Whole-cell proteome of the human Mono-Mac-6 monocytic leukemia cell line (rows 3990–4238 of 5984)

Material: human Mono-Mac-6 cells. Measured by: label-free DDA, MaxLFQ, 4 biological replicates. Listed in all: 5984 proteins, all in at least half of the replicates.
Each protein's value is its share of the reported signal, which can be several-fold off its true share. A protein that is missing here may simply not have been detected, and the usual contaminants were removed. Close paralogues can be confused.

- RAP1A Ras-related protein Rap-1A	15 ppm
- MX2 Interferon-induced GTP-binding protein Mx2	15 ppm
- USP22 Ubiquitin carboxyl-terminal hydrolase 22	15 ppm
- CHMP1B Charged multivesicular body protein 1b	15 ppm
- KMT2C Histone-lysine N-methyltransferase 2C	15 ppm
- NDUFB1 NADH dehydrogenase [ubiquinone] 1 beta subcomplex subunit 1	15 ppm
- RHOT1 Mitochondrial Rho GTPase 1	15 ppm
- CRLF3 Cytokine receptor-like factor 3	15 ppm
- RALGAPA2 Ral GTPase-activating protein subunit alpha-2	15 ppm
- ANKS1A Ankyrin repeat and SAM domain-containing protein 1A	15 ppm
- PNPLA6 Patatin-like phospholipase domain-containing protein 6	15 ppm
- DMD Dystrophin	15 ppm
- BUD23 18S rRNA (guanine-N(7))-methyltransferase	14 ppm
- WARS2 Tryptophan--tRNA ligase, mitochondrial	14 ppm
- NSD2 Histone-lysine N-methyltransferase NSD2	14 ppm
- ARL1 ADP-ribosylation factor-like protein 1	14 ppm
- BORCS7 BLOC-1-related complex subunit 7	14 ppm
- ATP11A Phospholipid-transporting ATPase IH	14 ppm
- HS2ST1 Heparan sulfate 2-O-sulfotransferase 1	14 ppm
- HDAC4 Histone deacetylase 4	14 ppm
- UTP11 Probable U3 small nucleolar RNA-associated protein 11	14 ppm
- PDRG1 p53 and DNA damage-regulated protein 1	14 ppm
- HPS6 BLOC-2 complex member HPS6	14 ppm
- DHX37 Probable ATP-dependent RNA helicase DHX37	14 ppm
- KIF21A Kinesin-like protein KIF21A	14 ppm
- MKKS Alternative protein MKKS	14 ppm
- INCENP Inner centromere protein	14 ppm
- ALDH3B1 Aldehyde dehydrogenase family 3 member B1	14 ppm
- GPATCH8 G patch domain-containing protein 8	14 ppm
- SCAMP4 Secretory carrier-associated membrane protein 4	14 ppm
- GATD1 Glutamine amidotransferase-like class 1 domain-containing protein 1	14 ppm
- ECE2 Endothelin-converting enzyme 2	14 ppm
- REL Proto-oncogene c-Rel	14 ppm
- RAD18 E3 ubiquitin-protein ligase RAD18	14 ppm
- MED29 Mediator of RNA polymerase II transcription subunit 29	14 ppm
- INTS2 Integrator complex subunit 2	14 ppm
- STK38 Serine/threonine-protein kinase 38	14 ppm
- ISCU Iron-sulfur cluster assembly enzyme ISCU	14 ppm
- NPC1 NPC intracellular cholesterol transporter 1	14 ppm
- CLN6 Ceroid-lipofuscinosis neuronal protein 6	14 ppm
- RINT1 RAD50-interacting protein 1	14 ppm
- ABCC4 ATP-binding cassette sub-family C member 4	14 ppm
- MED25 Mediator of RNA polymerase II transcription subunit 25	14 ppm
- ZNF830 Zinc finger protein 830	14 ppm
- AKT2 RAC-beta serine/threonine-protein kinase	14 ppm
- POLR3C DNA-directed RNA polymerase III subunit RPC3	14 ppm
- COQ6 Ubiquinone biosynthesis monooxygenase COQ6, mitochondrial	14 ppm
- COG6 Conserved oligomeric Golgi complex subunit 6	14 ppm
- CLCC1 Chloride channel CLIC-like protein 1	14 ppm
- HPS3 BLOC-2 complex member HPS3	14 ppm
- RAPGEF6 Rap guanine nucleotide exchange factor 6	14 ppm
- REEP4 Receptor expression-enhancing protein 4	14 ppm
- ADAP1 Arf-GAP with dual PH domain-containing protein 1	14 ppm
- RACGAP1 Rac GTPase-activating protein 1	14 ppm
- CYP20A1 Cytochrome P450 20A1	14 ppm
- PIK3C2A Phosphatidylinositol 4-phosphate 3-kinase C2 domain-containing subunit alpha	14 ppm
- AKAP13 A-kinase anchor protein 13	14 ppm
- PMS2 Mismatch repair endonuclease PMS2	14 ppm
- TRUB2 Pseudouridylate synthase TRUB2, mitochondrial	14 ppm
- NACC1 Nucleus accumbens-associated protein 1	14 ppm
- BUD13 BUD13 homolog	14 ppm
- CENPB Major centromere autoantigen B	14 ppm
- TAF5 Transcription initiation factor TFIID subunit 5	14 ppm
- EEF2K Eukaryotic elongation factor 2 kinase	14 ppm
- DPP8 Dipeptidyl peptidase 8	14 ppm
- PUDP Pseudouridine-5'-phosphatase	14 ppm
- MED16 Mediator of RNA polymerase II transcription subunit 16	14 ppm
- CBFA2T2 Protein CBFA2T2	14 ppm
- POLR2L DNA-directed RNA polymerases I, II, and III subunit RPABC5	14 ppm
- FOSL2 Fos-related antigen 2	14 ppm
- OPA3 Optic atrophy 3 protein	14 ppm
- HARS2 Histidine--tRNA ligase, mitochondrial	14 ppm
- EHBP1L1 EH domain-binding protein 1-like protein 1	14 ppm
- NAA20 N-alpha-acetyltransferase 20	14 ppm
- PURB Transcriptional regulator protein Pur-beta	14 ppm
- DOP1B Protein DOP1B	14 ppm
- ERCC3 General transcription and DNA repair factor IIH helicase/translocase subunit XPB	14 ppm
- SLC39A9 Zinc transporter ZIP9	14 ppm
- FAR1 Fatty acyl-CoA reductase 1	14 ppm
- HMGN4 High mobility group nucleosome-binding domain-containing protein 4	14 ppm
- C11orf68 UPF0696 protein C11orf68	14 ppm
- ERI1 3'-5' exoribonuclease 1	14 ppm
- SUPT4H1 Transcription elongation factor SPT4	14 ppm
- MYB Transcriptional activator Myb	14 ppm
- PMF1 Polyamine-modulated factor 1	14 ppm
- RAB34 Ras-related protein Rab-34	14 ppm
- ERGIC1 Endoplasmic reticulum-Golgi intermediate compartment protein 1	14 ppm
- GALK2 N-acetylgalactosamine kinase	14 ppm
- ZNF574 Zinc finger protein 574	14 ppm
- INPP5B Type II inositol 1,4,5-trisphosphate 5-phosphatase	14 ppm
- GTF2H1 General transcription factor IIH subunit 1	14 ppm
- MTCH1 Mitochondrial carrier homolog 1	14 ppm
- MRPL28 Large ribosomal subunit protein bL28m	13 ppm
- POLR3E DNA-directed RNA polymerase III subunit RPC5	13 ppm
- CTPS2 CTP synthase 2	13 ppm
- MARK3 MAP/microtubule affinity-regulating kinase 3	13 ppm
- MED14 Mediator of RNA polymerase II transcription subunit 14	13 ppm
- RRAGA/RRAGB Ras-related GTP-binding protein A	13 ppm
- GET4 Golgi to ER traffic protein 4 homolog	13 ppm
- UBR2 E3 ubiquitin-protein ligase UBR2	13 ppm
- NT5DC2 5'-nucleotidase domain-containing protein 2	13 ppm
- TARBP2 RISC-loading complex subunit TARBP2	13 ppm
- FYCO1 FYVE and coiled-coil domain-containing protein 1	13 ppm
- AP1S2 AP-1 complex subunit sigma-2	13 ppm
- GINS4 DNA replication complex GINS protein SLD5	13 ppm
- METTL14 N(6)-adenosine-methyltransferase non-catalytic subunit METTL14	13 ppm
- C1orf52 UPF0690 protein C1orf52	13 ppm
- PLEKHF2 Pleckstrin homology domain-containing family F member 2	13 ppm
- COG7 Conserved oligomeric Golgi complex subunit 7	13 ppm
- SEPTIN8 Septin-8	13 ppm
- PIGG GPI ethanolamine phosphate transferase 2, catalytic subunit	13 ppm
- CAPN12 Calpain-12	13 ppm
- MGA MAX gene-associated protein	13 ppm
- NOA1 Nitric oxide-associated protein 1	13 ppm
- PURA Transcriptional activator protein Pur-alpha	13 ppm
- SRFBP1 Serum response factor-binding protein 1	13 ppm
- UBE2R2 Ubiquitin-conjugating enzyme E2 R2	13 ppm
- OGFOD3 2-oxoglutarate and iron-dependent oxygenase domain-containing protein 3	13 ppm
- CANT1 Soluble calcium-activated nucleotidase 1	13 ppm
- MTMR14 Phosphatidylinositol-3,5-bisphosphate 3-phosphatase MTMR14	13 ppm
- FHL3 Four and a half LIM domains protein 3	13 ppm
- TREX1 Three-prime repair exonuclease 1	13 ppm
- ENO2 Gamma-enolase	13 ppm
- PHF10 PHD finger protein 10	13 ppm
- DPEP3 Dipeptidase 3	13 ppm
- NAGA Alpha-N-acetylgalactosaminidase	13 ppm
- CREB1/CREM Cyclic AMP-responsive element-binding protein 1	13 ppm
- TTC39C Tetratricopeptide repeat protein 39C	13 ppm
- DENND4B DENN domain-containing protein 4B	13 ppm
- CD46 Membrane cofactor protein	13 ppm
- PIEZO1 Piezo-type mechanosensitive ion channel component 1	13 ppm
- CIAO2A Cytosolic iron-sulfur assembly component 2A	13 ppm
- INIP SOSS complex subunit C	13 ppm
- R3HDM1 R3H domain-containing protein 1	13 ppm
- RASA2 Ras GTPase-activating protein 2	13 ppm
- SNX18 Sorting nexin-18	13 ppm
- TMEM179B Transmembrane protein 179B	13 ppm
- CDKAL1 Threonylcarbamoyladenosine tRNA methylthiotransferase	13 ppm
- RALGAPB Ral GTPase-activating protein subunit beta	13 ppm
- PBXIP1 Pre-B-cell leukemia transcription factor-interacting protein 1	13 ppm
- SERINC1 Serine incorporator 1	13 ppm
- SLC43A3 Equilibrative nucleobase transporter 1	13 ppm
- C11orf98 Uncharacterized protein C11orf98	13 ppm
- SCAP Sterol regulatory element-binding protein cleavage-activating protein	13 ppm
- BLTP3A Bridge-like lipid transfer protein family member 3A	13 ppm
- DHODH Dihydroorotate dehydrogenase (quinone), mitochondrial	13 ppm
- ACYP1 Acylphosphatase-1	13 ppm
- ENDOG Endonuclease G, mitochondrial	13 ppm
- VMA22 Vacuolar ATPase assembly protein VMA22	13 ppm
- ORC5 Origin recognition complex subunit 5	13 ppm
- GPT2 Alanine aminotransferase 2	13 ppm
- BCR Breakpoint cluster region protein	13 ppm
- EMB Embigin	13 ppm
- F8A1 40-kDa huntingtin-associated protein	13 ppm
- NFYC Nuclear transcription factor Y subunit gamma	13 ppm
- MNAT1 CDK-activating kinase assembly factor MAT1	13 ppm
- MRM3 rRNA methyltransferase 3, mitochondrial	13 ppm
- NIT1 Deaminated glutathione amidase	13 ppm
- MT-ND4 NADH-ubiquinone oxidoreductase chain 4	13 ppm
- PRC1 Protein regulator of cytokinesis 1	13 ppm
- CDYL Chromodomain Y-like protein	13 ppm
- UQCC2 Ubiquinol-cytochrome c reductase complex assembly factor 2	13 ppm
- NISCH Nischarin	13 ppm
- FTSJ1 tRNA (cytidine(32)/guanosine(34)-2'-O)-methyltransferase	13 ppm
- ATG5 Autophagy protein 5	13 ppm
- RGS19 Regulator of G-protein signaling 19	13 ppm
- ASRGL1 Isoaspartyl peptidase/L-asparaginase	13 ppm
- EXOSC1 Exosome complex component CSL4	13 ppm
- NT5C3A Cytosolic 5'-nucleotidase 3A	13 ppm
- MTF2 Metal-response element-binding transcription factor 2	13 ppm
- HAUS1 HAUS augmin-like complex subunit 1	13 ppm
- MRPL55 Large ribosomal subunit protein mL55	13 ppm
- CBLL1 E3 ubiquitin-protein ligase Hakai	13 ppm
- YIPF5 Protein YIPF5	13 ppm
- VPS8 Vacuolar protein sorting-associated protein 8 homolog	13 ppm
- MGST2 Microsomal glutathione S-transferase 2	13 ppm
- CWF19L2 CWF19-like protein 2	13 ppm
- CTNNA1 Catenin alpha-1	13 ppm
- ASL Argininosuccinate lyase	13 ppm
- FASTKD5 FAST kinase domain-containing protein 5, mitochondrial	13 ppm
- GFI1 Zinc finger protein Gfi-1	13 ppm
- DECR2 Peroxisomal 2,4-dienoyl-CoA reductase [(3E)-enoyl-CoA-producing]	13 ppm
- MLST8 Target of rapamycin complex subunit LST8	13 ppm
- ALG5 Dolichyl-phosphate beta-glucosyltransferase	13 ppm
- NDUFA12 NADH dehydrogenase [ubiquinone] 1 alpha subcomplex subunit 12	13 ppm
- MARCHF5 E3 ubiquitin-protein ligase MARCHF5	13 ppm
- FBXO22 F-box only protein 22	13 ppm
- RAB31 Ras-related protein Rab-31	13 ppm
- DOCK5 Dedicator of cytokinesis protein 5	13 ppm
- TMEM63A Mechanosensitive cation channel TMEM63A	13 ppm
- BRD7 Bromodomain-containing protein 7	13 ppm
- IFT25 Intraflagellar transport protein 25 homolog	13 ppm
- CCDC9 Coiled-coil domain-containing protein 9	13 ppm
- ING1 Inhibitor of growth protein 1	13 ppm
- DHTKD1 2-oxoadipate dehydrogenase complex component E1	13 ppm
- MRGBP MRG/MORF4L-binding protein	13 ppm
- GCFC2 Intron Large complex component GCFC2	13 ppm
- MIF4GD MIF4G domain-containing protein	13 ppm
- ZNF146 Zinc finger protein OZF	13 ppm
- PIP4K2B Phosphatidylinositol 5-phosphate 4-kinase type-2 beta	13 ppm
- ALG8 Dolichyl pyrophosphate Glc1Man9GlcNAc2 alpha-1,3-glucosyltransferase	13 ppm
- CFAP20 Cilia- and flagella-associated protein 20	13 ppm
- CD2AP CD2-associated protein	13 ppm
- MKLN1 Muskelin	13 ppm
- VMP1 Vacuole membrane protein 1	13 ppm
- L3MBTL2 Lethal(3)malignant brain tumor-like protein 2	12 ppm
- PTPRA Receptor-type tyrosine-protein phosphatase alpha	12 ppm
- AFG2B ATPase family gene 2 protein homolog B	12 ppm
- DIPK2A Divergent protein kinase domain 2A	12 ppm
- SLC4A7 Sodium bicarbonate cotransporter 3	12 ppm
- RABGEF1 Rab5 GDP/GTP exchange factor	12 ppm
- CHD7 Chromodomain-helicase-DNA-binding protein 7	12 ppm
- TCF25 Ribosome quality control complex subunit TCF25	12 ppm
- ZBTB11 Zinc finger and BTB domain-containing protein 11	12 ppm
- PRKAB1 5'-AMP-activated protein kinase subunit beta-1	12 ppm
- DHX33 ATP-dependent RNA helicase DHX33	12 ppm
- RFLNB Refilin-B	12 ppm
- SLC4A2 Anion exchange protein 2	12 ppm
- BNIP2 BCL2/adenovirus E1B 19 kDa protein-interacting protein 2	12 ppm
- CNOT7 CCR4-NOT transcription complex subunit 7	12 ppm
- NCOR2 Nuclear receptor corepressor 2	12 ppm
- SPTY2D1 Protein SPT2 homolog	12 ppm
- CLK3 Dual specificity protein kinase CLK3	12 ppm
- ARHGAP9 Rho GTPase-activating protein 9	12 ppm
- SPI1 Transcription factor PU.1	12 ppm
- DDX59 Probable ATP-dependent RNA helicase DDX59	12 ppm
- VPS37A Vacuolar protein sorting-associated protein 37A	12 ppm
- DPH5 Diphthine methyl ester synthase	12 ppm
- ZMIZ1 Zinc finger MIZ domain-containing protein 1	12 ppm
- SLC30A1 Proton-coupled zinc antiporter SLC30A1	12 ppm
- MILR1 Allergin-1	12 ppm
- TRIM5 Tripartite motif-containing protein 5	12 ppm
- TRMT61B tRNA (adenine(58)-N(1))-methyltransferase, mitochondrial	12 ppm
- SLC20A1 Sodium-dependent phosphate transporter 1	12 ppm
- TNIP1 TNFAIP3-interacting protein 1	12 ppm
- SAMD9 Sterile alpha motif domain-containing protein 9	12 ppm
- TIMM29 Mitochondrial import inner membrane translocase subunit Tim29	12 ppm
- ZNF24 Zinc finger protein 24	12 ppm
- ABHD17B Alpha/beta hydrolase domain-containing protein 17B	12 ppm
- MIS18BP1 Mis18-binding protein 1	12 ppm
- LYSMD2 LysM and putative peptidoglycan-binding domain-containing protein 2	12 ppm
- UBE2D1/UBE2D4 Ubiquitin-conjugating enzyme E2 D1	12 ppm
- CASKIN2 Caskin-2	12 ppm
- MT-ATP8 ATP synthase F(0) complex subunit 8	12 ppm
- RGS10 Regulator of G-protein signaling 10	12 ppm
- MAN2B2 Epididymis-specific alpha-mannosidase	12 ppm
- DNAJC21 DnaJ homolog subfamily C member 21	12 ppm
- LRG1 Leucine-rich alpha-2-glycoprotein	12 ppm
- COG4 Conserved oligomeric Golgi complex subunit 4	12 ppm